Positive-mode LC-MS metabolite profile of smooth stromatolite-forming microbial mats from Shark Bay

Smooth mats are one of several microbial mat types that build stromatolites in Hamelin Pool, Shark Bay, a hypersaline marine embayment in Western Australia. Field samples were preserved in RNAlater before being extracted. The extracts were measured by reversed-phase Orbitrap LC-MS with positive electrospray ionisation.

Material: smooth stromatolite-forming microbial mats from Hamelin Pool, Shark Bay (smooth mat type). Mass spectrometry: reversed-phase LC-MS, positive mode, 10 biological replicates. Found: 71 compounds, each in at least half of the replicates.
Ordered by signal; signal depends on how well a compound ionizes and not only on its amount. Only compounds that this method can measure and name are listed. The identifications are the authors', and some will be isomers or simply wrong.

Betaine; Stachydrine; Carnitine; Trigonelline; Proline; Guanine; Deoxycarnitine; Adenine; Leucine; Creatinine; Choline; N-Methyl-D-aspartic acid; Phenylalanine; Pyroglutamic acid; Isoleucine; Hexose; 5'-Deoxyadenosine; Hypoxanthine; Tryptophan; Cytidine; N-Formylkynurenine; Deoxycytidine; Isocytosine; Urocanic acid; Alanine or Sarcosine.
Erythritol; 4-Guanidinobutanoic acid; 5-Aminolevulinic acid; 2-Hydroxyphenylalanine; Picolinic acid; Aspartic acid; Phenethylamine; Glycylleucine; Tyramine; Pipecolic acid; Hexose disaccharide; 3,4-Dimethylbenzoic acid; GABA; 5-Hydroxymethylfurfural; 5-Hydroxy-N-formylkynurenine; Gluconic acid or Gulonolactone; Leucylproline; Pantothenic acid; Tetrahydrothiophene 1-oxide; N-Acetylputrescine; 4-Hydroxyphenylglycine; Ribose; Cytosine; N-Acetylglutamic acid; Uracil.
Uridine; Pyridoxal; Ergothioneine; trans-Cinnamic acid; Succinic acid; Uric acid; Imidazoleacetic acid; Allothreonine; Palmitoleic acid; N-Acetylarginine; Deoxyuridine; 2,4-Dihydroxypteridine; Nicotinamide; trans-Cinnamaldehyde; 3-Methyl-2-oxindole; Adenosine; Nicotinamide N-oxide; 3-Amino-5-hydroxybenzoic acid; Citramalic acid; Glutaric acid; N-Acetylglycine.

The most intense signals come from glycine betaine, stachydrine, carnitine and trigonelline, which are compatible solutes used for osmotic balance in high-salinity settings. Proline, guanine and adenine follow.